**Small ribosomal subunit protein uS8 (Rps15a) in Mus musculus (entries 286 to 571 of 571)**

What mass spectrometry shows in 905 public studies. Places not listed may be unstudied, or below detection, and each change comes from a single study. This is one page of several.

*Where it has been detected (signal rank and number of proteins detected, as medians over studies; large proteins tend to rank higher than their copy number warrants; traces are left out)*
• colon secretory progenitor cells | #430 of 1100 (1 study)
• intestinal smooth muscle | #400 of 960 (1 study)
• heart infarct border zone | #710 of 2900 (1 study)
• colon enterocytes | #510 of 1500 (1 study)
• mast cells | #1100 of 6600 (1 study)
• oocytes | #600 of 2000 (7 studies, 140 to 870)
• dorsal root ganglion macrophages | #580 of 1900 (1 study)
• aortic root | #660 of 2400 (1 study)
• colon epithelium (Mus musculus with Citrobacter rodentium) | #1100 of 6300 (1 study)
• visceral adipose tissue | #1100 of 6300 (2 studies, 760 to 1400)
• cerebral cortex | #910 of 4500 (15 studies, middle half 560 to 1400)
• hippocampus | #880 of 4200 (42 studies, middle half 670 to 1300)
• sperm | #890 of 4200 (3 studies, 570 to 960)
• spinal cord | #790 of 3300 (5 studies, 290 to 1400)
• podocytes | #1000 of 5500 (2 studies, 700 to 1400)
• triceps brachii muscle | #640 of 2000 (1 study)
• blood plasma | #570 of 1600 (2 studies, 440 to 700)
• late 1-cell embryo | #1000 of 5200 (2 studies, 660 to 1400)
• intestinal dendritic cells | #350 of 580 (1 study)
• hippocampal graft (Homo sapiens with Mus musculus) | #1300 of 7600 (1 study)
• mixed forebrain culture | #840 of 3300 (1 study)
• thalamus | #1100 of 5200 (2 studies, 950 to 1200)
• liver sinusoidal endothelial cells | #1200 of 6500 (1 study)
• gonadal white adipose tissue | #480 of 1000 (1 study)
• pulmonary artery smooth muscle cells | #710 of 2200 (1 study)
• hepatocytes | #940 of 3900 (5 studies, 74 to 1300)
• brain | #1100 of 5200 (42 studies, middle half 650 to 1400)
• MII oocytes | #1100 of 5200 (3 studies, 710 to 1100)
• glomerular endothelial cells | #980 of 4000 (1 study)
• cardiomyocytes | #670 of 1800 (3 studies, 610 to 860)
• circle of Willis | #1000 of 4000 (1 study)
• RAW264.7 cells (Mus musculus with Streptococcus suis) | #850 of 2800 (1 study)
• aortic arch | #720 of 1900 (2 studies, 420 to 1000)
• heart left ventricle | #820 of 2500 (8 studies, middle half 600 to 960)
• intestinal crypt (Paneth cell-enriched) | #520 of 1000 (1 study)
• muscle | #980 of 3500 (2 studies, 870 to 1100)
• cultured hippocampal neurons | #1100 of 4400 (1 study)
• motor cortex | #760 of 2100 (1 study)
• skeletal muscle fibers | #680 of 1700 (2 studies, 580 to 780)
• bronchoalveolar lavage fluid | #730 of 1900 (2 studies, 720 to 730)
• striatum | #1200 of 5100 (9 studies, middle half 740 to 1700)
• 4-cell embryo | #1000 of 3300 (2 studies, 500 to 1500)
• hypothalamus | #1100 of 3900 (9 studies, middle half 790 to 1300)
• late 2-cell embryo | #1300 of 5200 (2 studies, 820 to 1700)
• spleen T cells | #1000 of 3300 (1 study)
• Purkinje cells | #920 of 2600 (1 study)
• olfactory bulb | #1100 of 3600 (3 studies, 520 to 1600)
• nucleus accumbens | #1100 of 3400 (2 studies, 990 to 1200)
• 8-cell embryo | #820 of 1900 (4 studies, 370 to 1200)
• muscle-tendon junction | #1100 of 3400 (1 study)
• abscess interface (Mus musculus with Staphylococcus aureus) | #910 of 2200 (1 study)
• ascites | #750 of 1500 (2 studies, 340 to 1200)
• cortex | #1100 of 3400 (2 studies, 580 to 1700)
• synovial fluid | #880 of 2000 (1 study)
• medial prefrontal cortex | #1000 of 2400 (1 study)
• forebrain | #1500 of 4700 (2 studies, 1200 to 1700)
• cortical neurons (Mus musculus with West Nile virus) | #1500 of 4800 (1 study)
• liver endothelial cells | #1400 of 4100 (1 study)
• corpus callosum | #1600 of 5100 (2 studies, 1000 to 2100)
• ventral tegmental area | #1200 of 3200 (1 study)
• cochlea | #790 of 1300 (1 study)
• KPK cells | #1400 of 3700 (1 study)
• KP-1 cells | #1400 of 3600 (1 study)
• kidney abscess (Mus musculus with Staphylococcus aureus) | #1100 of 2100 (1 study)
• rectus femoris muscle | #1200 of 2700 (1 study)
• kidney cortex | #1000 of 1700 (2 studies, 820 to 1200)
• cortico-hippocampal neurons | #1500 of 3800 (1 study)
• peripheral nerve | #1500 of 2900 (1 study)
• cecal contents (microbial community with Mus musculus) | #1200 of 1800 (1 study)
• dentate gyrus | #1700 of 3800 (2 studies, 790 to 2700)
• cerebrospinal fluid | #1300 of 2000 (2 studies, 1300 to 1400)
• diaphragm | #2500 of 6100 (1 study)

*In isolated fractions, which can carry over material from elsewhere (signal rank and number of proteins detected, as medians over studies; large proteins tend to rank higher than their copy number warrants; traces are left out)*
• bone marrow, cytoplasm | #48 of 7300 (1 study)
• small intestinal epithelial cells, cytosol | #73 of 4900 (1 study)
• hepatic stellate cells, cytosol | #61 of 3100 (1 study)
• J774 macrophages, light membranes | #61 of 3100 (1 study)
• stem cells, chromatin | #79 of 4300 (1 study)
• C2C12 cells, cytoplasm | #110 of 6900 (1 study)
• cortical neurons, membranes | #62 of 1900 (1 study)
• induced regulatory T cells, cell surface | #75 of 2400 (1 study)
• neocortex, 80S ribosomes | #76 of 2200 (1 study)
• mesothelial cells, cytosol | #100 of 4200 (1 study)
• neocortex, polysomes | #73 of 2000 (1 study)
• Neuro-2a cells, soluble fraction | #66 of 1300 (1 study)
• embryonic tissues, ribosomes | #45 of 570 (1 study)
• embryonic stem cells, acid-extracted histones | #65 of 1200 (1 study)
• C2C12 cells, nucleus | #160 of 5800 (1 study)
• cancer-associated fibroblasts, culture medium | #120 of 3400 (1 study)
• small intestinal epithelial cells, membranes | #180 of 6400 (1 study)
• embryonic stem cells, ribosome pellet | #71 of 730 (1 study)
• frontal cortex, synaptosomes | #150 of 3000 (1 study)
• mesothelial cells, membranes | #210 of 6000 (1 study)
• hepatic stellate cells, membranes | #170 of 3900 (1 study)
• embryonic stem cells, ribosome-associated proteins | #78 of 730 (1 study)
• cerebral cortex, cytosol | #270 of 8200 (1 study)
• liver, mitochondria | #140 of 2200 (3 studies, 130 to 420)
• testis, 80S ribosomes | #110 of 1400 (1 study)
• inferior colliculus, synaptosome-enriched P2 fraction | #210 of 4700 (1 study)
• brain, extracellular vesicles | #150 of 2300 (2 studies, 120 to 170)
• pluripotent stem cells, chromatin | #230 of 5600 (1 study)
• macrophages, ribosomes | #120 of 1400 (1 study)
• pancreas, soluble fraction | #200 of 4000 (1 study)
• embryonic stem cells, nucleus | #200 of 4200 (3 studies, 200 to 800)
• Neuro-2a cells, insoluble fraction | #91 of 800 (1 study)
• embryonic stem cells, cytosol | #190 of 3300 (1 study)
• B16-F10 cells, protein aggregates | #130 of 1400 (1 study)
• brown adipocytes, mitochondria | #200 of 3200 (1 study)
• liver, nuclear extract | #290 of 6500 (1 study)
• forebrain, ribosome-enriched fraction | #74 of 400 (1 study)
• bone marrow, membranes | #360 of 8500 (1 study)
• tail tendon, soluble fraction | #200 of 2600 (1 study)
• kidney, nuclear extract | #360 of 7200 (1 study)
• embryonic stem cells, mitotic chromosomes | #240 of 3100 (1 study)
• liver, extracellular matrix | #230 of 2800 (1 study)
• pancreas, extracellular matrix-enriched fraction | #150 of 1200 (1 study)
• brain endothelial cells, extracellular vesicles | #310 of 4900 (1 study)
• skeletal muscle, insoluble fraction | #190 of 1800 (1 study)
• liver, membranes | #280 of 3500 (1 study)
• hippocampus, cytosol | #420 of 7800 (1 study)
• GT1-7 cells, light organelle pellet | #290 of 3500 (1 study)
• RAW264.7 osteoclast-like cells, extracellular vesicles | #120 of 610 (1 study)
• splenic dendritic cells, intracellular compartment | #200 of 1500 (1 study)
• adipocytes, extracellular vesicles | #220 of 1800 (1 study)
• tail tendon, high salt/SDS extract | #170 of 1100 (1 study)
• GT1-7 cells, mitochondria | #310 of 3400 (1 study)
• pancreatic ductal adenocarcinoma cells, integrin adhesion complexes | #110 of 420 (1 study)
• cortical neuron soma, soma | #400 of 5800 (1 study)
• iKras PDAC cells, OOPS organic phase | #280 of 2600 (1 study)
• embryonic stem cells, chromatin | #330 of 3500 (4 studies, 110 to 620)
• MIN6 cells, extracellular vesicles | #180 of 1100 (1 study)
• pachytene/diplotene/diakinesis spermatocytes, chromatin | #260 of 2000 (1 study)
• retina photoreceptor segments, photoreceptor segments | #310 of 3000 (1 study)
• lung, nuclear extract | #490 of 7400 (1 study)
• placenta, extracellular vesicles | #210 of 1200 (1 study)
• primary neurons, culture medium | #140 of 470 (1 study)
• liver, cytoplasm | #530 of 6600 (1 study)
• brain microvessels, microvascular fragments | #660 of 9100 (1 study)
• brain, pericentric heterochromatin | #370 of 2800 (1 study)
• Engelbreth-Holm-Swarm sarcoma, extracellular matrix | #290 of 1600 (1 study)
• embryonic fibroblasts, membranes | #430 of 3700 (1 study)
• E0771 LM2 cells, plasma membrane | #420 of 3300 (1 study)
• spinal cord, insoluble fraction | #470 of 3800 (1 study)
• gonadal white adipocytes, culture medium | #670 of 6900 (1 study)
• hippocampus, synaptosomes | #620 of 5600 (2 studies, 350 to 900)
• liver, nucleus | #440 of 2800 (1 study)
• blood plasma, extracellular vesicles | #340 of 1500 (1 study)
• liver, pericentric heterochromatin | #410 of 2100 (1 study)
• embryonic fibroblasts, cytoplasm | #400 of 2000 (1 study)
• liver, post-nuclear supernatant | #550 of 3800 (1 study)
• 4T1 cells, extracellular vesicles | #300 of 1100 (1 study)
• T-cell blasts, exosomes | #530 of 3500 (1 study)
• leptotene/zygotene spermatocytes, chromatin | #370 of 1700 (1 study)
• brain, nucleus | #500 of 3100 (1 study)
• skeletal muscle, soluble fraction | #500 of 3100 (1 study)
• retina outer nuclear layer, outer nuclear layer | #510 of 3200 (1 study)
• bone marrow neutrophils, neutrophil extracellular traps | #620 of 4600 (1 study)
• heart, membranes | #560 of 3800 (2 studies, 360 to 770)
• embryonic fibroblasts, chromatin gradient fraction 2 | #400 of 1900 (1 study)
• MC3T3-E1 cells, matrix vesicles | #370 of 1600 (1 study)
• heart, decellularized extracellular matrix | #480 of 2600 (1 study)
• SCLC cells, extracellular vesicles | #450 of 2300 (1 study)
• brain endothelial cells, culture medium | #430 of 2000 (1 study)
• cerebral cortex, synaptosomes | #910 of 8100 (1 study)
• splenic dendritic cells, plasma membrane | #380 of 1400 (1 study)
• bone marrow-derived macrophages, phagosomes | #480 of 2100 (1 study)
• bone marrow neutrophils, neutrophil extracellular traps (Mus musculus with SFTS virus) | #690 of 4200 (1 study)
• intestinal organoids, mitochondria | #560 of 2700 (1 study)
• 9091 pancreatic cancer cells, culture medium | #570 of 2700 (1 study)
• 8661 pancreatic cancer cells, culture medium | #560 of 2600 (1 study)
• forebrain excitatory neurons, nucleus | #520 of 2100 (1 study)
• MH-S cells, extracellular vesicles | #740 of 4300 (1 study)
• dermal microvascular endothelial cells, extracellular vesicles | #660 of 3300 (1 study)
• embryonic stem cells, nuclear extract | #630 of 2700 (1 study)
• cortical cultures, culture medium | #620 of 2500 (1 study)
• T-cell blasts, T-cell immunological synaptosomes | #740 of 3300 (1 study)
• striatum, synaptic membranes | #630 of 2400 (1 study)
• striatum, synaptosomes | #1200 of 7800 (1 study)
• primary myoblasts, cytoplasm | #840 of 3800 (1 study)
• lung, extracellular vesicles | #700 of 2600 (1 study)
• cortical cultures, culture medium (Mus musculus with Human alphaherpesvirus 1) | #690 of 2600 (1 study)
• heart left ventricle, soluble fraction | #850 of 3800 (1 study)
• heart, mitochondria | #790 of 3000 (1 study)
• astrocytes, culture medium | #870 of 3400 (1 study)
• brown adipose tissue, mitochondria | #980 of 4300 (1 study)
• epiblast stem cells, chromatin | #1000 of 4000 (1 study)
• retina, membranes | #1100 of 4200 (1 study)
• cerebral cortex, synaptoneurosomes | #2100 of 8600 (1 study)

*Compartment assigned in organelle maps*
• ribosome | kidney, liver, tibialis anterior muscle

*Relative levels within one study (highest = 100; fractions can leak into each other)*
• liver mitochondria 100, kidney mitochondria 11, brown adipose tissue mitochondria 5, heart mitochondria 5
• blastocyst 100, morula 57, germinal vesicle oocytes 18, 8-cell embryo 17, down to 4-cell embryo 9
• liver 100, kidney 43, brain 29
• thymus 100, spleen 66, lung 18, kidney 14
• blastocyst 100, morula 58, 8-cell embryo 37, MII oocytes 27, down to late 2-cell embryo 16
• liver 100, kidney 56, brain 34
• bone marrow 100, spleen 76, large intestine 67, stomach 59, down to skeletal muscle 22
• paw skin 100, dorsal root ganglion 74, dorsal spinal cord 22, sciatic nerve 14
• fractions of neural stem cells: cytosol 100, whole 53, nucleus 18
• fractions of 4T1 cells: 2800 g pellet 100, small extracellular vesicles 82, large extracellular vesicles 81, blebbisomes 64, down to motile vesicles 4

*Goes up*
• 8-cell embryo vs 4-cell embryo — mouse oocytes and preimplantation embryos — 2.1× (n=3)
• angiotensin II infusion vs saline — aorta segments of adult male Apoe-/- mice — 1.8× (n=48)
• angiotensin II infusion vs saline — aorta segments of adult male Ldlr-/- mice — 2× (n=48)
• LPS + IL-4 stimulation vs naive — primary B cells from mouse lymph nodes, activated in culture — 3.2× (n=3)
• activated vs naive — primary B cells from mouse lymph nodes — 3.3× (n=3)
• LPS and IL-4 (24 h) vs naive — CD19+ B cells sorted from lymph nodes of adult C57BL/6 mice — 2.5× (n=3)
• anti-CD40 + IL-4 (40 h) vs naive — B cells purified from lymph nodes of adult C57BL/6 mice — 1.9× (n=3)
• anti-IgM (40 h) vs naive — B cells purified from lymph nodes of adult C57BL/6 mice — 2.3× (n=3)
• anti-IgM + anti-CD40 (40 h) vs naive — B cells purified from lymph nodes of adult C57BL/6 mice — 2.5× (n=3)
• anti-IgM + anti-CD40 + IL-4 (40 h) vs naive — B cells purified from lymph nodes of adult C57BL/6 mice — 2.4× (n=3)
• anti-IgM + IL-4 (40 h) vs naive — B cells purified from lymph nodes of adult C57BL/6 mice — 1.9× (n=3)
• blastocyst vs full-grown oocyte — blastocysts from C57BL/6J female x PWK/PhJ male mice, cultured in vitro from 8-cell embryos vs full-grown oocytes of C57BL/6J female mice — 2.5× (n=2)
• mTOR inhibitor (2 days) vs normal E4.5 — single pre-implantation mouse embryos — 1.9× (n=5)
• Candida albicans infection (5 days) vs PBS injection — flow-sorted bone marrow neutrophils of adult mice — 1.7× (n=3)
• 24 h anti-CD3/CD28 activation vs resting, wild type — naive CD4 T cells sorted from lymph nodes of mice — 1.7× (n=3)
• Citrobacter rodentium infection (14 days) vs uninfected, in epithelial Dhps-deleted mice — isolated colonic epithelial cells of mice — 1.5× (n=3)
• lysolecithin lesion at 7 dpi vs no injection — corpus callosum of mice — 2× (n=4)
• lysolecithin lesion at 14 dpi vs no injection — corpus callosum of mice — 1.7× (n=5)
• 72 h vs 0 h — mouse embryonic stem cell-derived gastruloids — 1.7× (n=3)
• medium from Atg7 knockout adipocytes vs medium from wild type adipocytes, both on high-fat diet — medium conditioned for 24 h by gonadal white adipose tissue adipocytes from high-fat-diet-fed mice — 1.5× (n=4)
• extracellular Kdo2-lipid A (1 ng/mL, 24 h) vs untreated — immortalized bone-marrow-derived macrophages from mice — 1.5× (n=3)
• Pam3CSK4 priming then transfected Kdo2-lipid A vs untreated — immortalized bone-marrow-derived macrophages from mice — 1.6× (n=3)
• DEN-induced tumor vs nontumor tissue of DEN-treated mice — mitochondria isolated from liver of adult C3H/HeJ mice — 1.5× (n=9)
• IgE, IL-4 and IL-33 vs untreated — cultured primary mouse mast cells — 1.8× (n=4)
• 4F mini-oocytes (day 21) vs in vivo fully grown oocytes — oocyte-like cells (mini-oocytes) induced in culture from mouse embryonic stem cells vs fully grown oocytes collected from ovaries of mice — 2.3× (n=3)
• 8F mini-oocytes (day 21) vs in vivo fully grown oocytes — oocyte-like cells (mini-oocytes) induced in culture from mouse embryonic stem cells vs fully grown oocytes collected from ovaries of mice — 2.5× (n=3)
• morula vs 8-cell embryo — mouse oocytes and pre-implantation embryos, zona pellucida removed — 3.2× (n=2)
• morula vs 8-cell embryo — mouse oocytes and preimplantation embryos — 1.5× (n=3)
• 24 h activation with anti-CD3/CD28 vs resting, young mice — naive CD4+ T cells purified from spleens of mice — 2× (n=3)
• cycloheximide vs control — mouse NIH/3T3 fibroblasts — 1.7× (n=4)
• 24 h 2D culture of primary hepatocytes vs whole liver — primary hepatocytes isolated from liver of adult male C57BL/6NTac mice and 2D-cultured vs liver of adult male C57BL/6NTac mice — 2.4× (n=8)
• IFN-γ activation vs resting — phagosomes isolated from RAW264.7 mouse macrophages — 14× (n=3)
• Pkp2 conditional knockout vs control — right ventricle of mice — 1.4× (n=5)
• activated (CD11a-positive) vs control (CD11a-negative) CD4+ T cells, in P2rx7 knockout mice — flow-sorted splenic CD4+ T cells from Plasmodium chabaudi-infected mice at day 6 of infection — 1.5× (n=3)

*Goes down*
• trametinib plus nintedanib (7 days) vs untreated — secreted proteins in concentrated culture supernatant of mouse 9091 pancreatic cancer cells — 1.7× (n=3)
• Myc knockout vs control — splenic follicular B cells from mice, sorted and activated in culture with anti-IgM and IL-4 for 24 h — 2.2× (n=3)
• PGN4.9 nanoadjuvant vs no nanoadjuvant, in IL-4-polarised macrophages — bone marrow-derived macrophages from C57BL/6 mice differentiated in culture with M-CSF — 2.3× (n=3)
• 4 weeks vs 1 week of age — brain of C57BL/6J mice — 1.6× (n=9)
• Cct8 knockout vs wild type, activated 24 h — naive CD4 T cells sorted from lymph nodes of mice — 1.8× (n=3)
• DSS-induced colitis vs healthy control — colon of adult C57BL/6 mice — 1.7× (n=2)
• ZNG1 mutant vs wild type, both with Beng50 — cultured mouse cells with mutant ZNG1 vs cultured mouse cells with wild-type ZNG1 — 1.7× (n=4)
• day 4 neutrophils vs day 0 progenitors, control cells — neutrophils differentiated from mouse Hoxb8 cells for 4 days vs mouse Hoxb8 cell-derived progenitors, before differentiation — 2.2× (n=3)
• ethanol vs untreated, in Bbs4 knockout cells — mouse kidney medullary (KM) cells — 1.7× (n=3)
• postnatal day 30 vs postnatal day 1, wild type — whole lenses of postnatal day 30 C57BL/6J mice vs whole lenses of postnatal day 1 C57BL/6J mice — 1.4× (n=3)
• pirfenidone vs vehicle in Nedd4-2 conditional knockout mice — lungs of adult mice with doxycycline-inducible Nedd4-2 deletion in lung epithelial cells and littermate controls — 1.6× (n=8)
• day 21 vs day 7 of osteogenic differentiation — matrix vesicles isolated from extracellular matrix of MC3T3-E1 mouse osteoblast cultures — 2.1× (n=3)
• tirapazamine-resistant subline (kept in 5 µM tirapazamine) vs parental line — mouse MH22a hepatoma cells — 1.3× (n=3)
• day 3 vs day 1 after plating, wild-type Erk1 — NIH3T3 mouse fibroblast stable clones expressing human Erk1 — 1.6× (n=3)
• p300/CBP double knockout (day 5) vs wild type — tibialis anterior skeletal muscle of adult mice — 1.3× (n=3)

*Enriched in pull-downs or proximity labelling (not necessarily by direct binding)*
• anti-RBM5 mouse antibody pull-down vs no-antibody control, R6/2 model — brain tissue of wild-type and R6/2 Huntington's disease model mice, co-immunoprecipitation — quantified only in HD RBM5 mouse Ab (n=4)
• FUS pull-down vs control pull-down — affinity pull-downs from cultured mouse cells — 7.4× (n=4)
• 10 µM sterculic acid vs vehicle, both after 100 ng/mL LPS for 24 h — streptavidin pull-downs of biotin-tetrazine clicked proteins from mouse DC2.4 dendritic cells — 2.1× (n=3)
• AMPK-alpha pull-down vs normal IgG pull-down, after sham injury — immunoprecipitates from lysed sciatic dorsal root ganglia of adult mice — 3.3× (n=2)
• AMPK-alpha pull-down vs normal IgG pull-down, after sciatic nerve axotomy — immunoprecipitates from lysed sciatic dorsal root ganglia of adult mice — 3.8× (n=2)
• HDAC1-FLAG pull-down vs control pull-down — anti-FLAG pull-downs from mouse embryonic fibroblasts — 2.4× (n=4)
• anti-RNAPII pull-down vs IgG control, auxin-treated cells (8 h) — immunoprecipitates from mouse DPY30-mAID embryonic stem cells — 2.1× (n=3)
• EU-labelled vs no-EU control, 2 h of NANOG degradation — EU-RNA click-chemistry pull-downs from mouse embryonic stem cells — quantified only in EU 2 h (n=3)
• HA ribosome pull-down vs control without HA, sham surgery — TRAP eluates from hearts of RiboTag mice — 19× (n=4)
• HA ribosome pull-down vs control without HA, after transverse aortic constriction — TRAP eluates from hearts of RiboTag mice — 44× (n=4)
• PSD95-FLAG pull-down vs no-FLAG control — anti-FLAG pull-downs from hippocampus of P150 mice — quantified only in P150 hippocampus WT (n=3)
• GST-Zfp697 pull-down vs GST alone — GST pull-downs from nuclear extracts of livers of adult male C57BL/6N mice — 6.6× (n=3)
• 5' cap0 ssRNA vs 5' hydroxyl ssRNA — nucleic acid affinity pull-downs from lysates of mouse RAW 264.7 macrophages — 3.1× (n=4)
• 5' cap0 dsRNA vs 5' hydroxyl dsRNA — nucleic acid affinity pull-downs from lysates of mouse RAW 264.7 macrophages — 3.2× (n=4)
• B2 SINE 5' fragment RNA pull-down vs biotin-only pull-down — sciatic nerve axoplasm of mice, pulled down with biotinylated RNA — 3.2× (n=3)
• B2 SINE 3' fragment RNA pull-down vs biotin-only pull-down — sciatic nerve axoplasm of mice, pulled down with biotinylated RNA — 2.4× (n=3)
• p3xFlag-HMGB1 pull-down vs non-tagged HMGB1 control, both LPS-treated — anti-FLAG pull-downs from culture supernatant of mouse SIM-A9 microglial cells with doxycycline-induced HMGB1 expression — 2× (n=3)

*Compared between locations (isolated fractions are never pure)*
• MoVes vs small EVs — extracellular vesicles from mouse 4T1 breast cancer cells — 18× lower (n=3)
• MoVes vs large EVs — extracellular vesicles from mouse 4T1 breast cancer cells — 23× lower (n=3)
• brain capillary fraction vs whole brain lysate — Mus musculus — 1.7× higher (n=4)
• dorsal spinal cord vs dorsal root ganglia — Mus musculus — 3.4× lower (n=6)
• villi vs crypts, both pair-fed — Mus musculus — 1.9× lower (n=7)
• kidney vs liver — Mus musculus mitochondria — 9× lower (n=5)
• kidney vs brain — Mus musculus — 1.5× higher (n=2)
• kidney vs brain — Mus musculus — 1.6× higher (n=2)
• kidney vs liver, ZT7 — Mus musculus nuclear extract — 3.6× lower (n=3)
• liver vs heart — Mus musculus mitochondria — 17× higher (n=5)
• liver vs brain — Mus musculus — 3.4× higher (n=2)
• liver vs brain — Mus musculus — 2.9× higher (n=2)
• lung vs liver, ZT7 — Mus musculus nuclear extract — 4.4× lower (n=3)
• nucleus vs whole cell input — mouse neural stem cells — 2.8× lower (n=4)
• nucleus vs cytosol — mouse neural stem cells — 5.2× lower (n=4)
• preCFU-E vs preMegE, both wild type — Mus musculus — 1.6× higher (n=3)
• outer nuclear layer vs photoreceptor segments, in control mice — Mus musculus — 2× lower (n=6)
• TIS vs parental cell lysate — Mus musculus T-cell blasts — 3.8× lower (n=3)
• exosomes vs parental cell lysate — Mus musculus T-cell blasts — 5.1× lower (n=3)
• TIS vs parental cell lysate — Mus musculus T-cell blasts — 3.6× lower (n=3)
• exosomes vs parental cell lysate — Mus musculus T-cell blasts — 2.5× lower (n=3)

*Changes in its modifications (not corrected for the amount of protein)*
• S76 phosphorylation (P62245): 32 °C vs 37 °C, both in 350 mOsm/l medium — quiescent primary lung fibroblasts from mice, grown to confluence in culture — 2.8× lower (n=2)